LOC100805725 (Alpha-N-acetylglucosaminidase) in Glycine max

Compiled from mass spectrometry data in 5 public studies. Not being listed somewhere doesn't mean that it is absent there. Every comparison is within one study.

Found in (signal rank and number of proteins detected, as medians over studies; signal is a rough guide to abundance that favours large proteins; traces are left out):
- alternative protein food: #1000 of 4300 (1 study)
- root: #1500 of 5500 (1 study)
- seed: #1200 of 3500 (1 study)
- leaf: #1800 of 7200 (1 study)
- tofu: #890 of 1300 (1 study)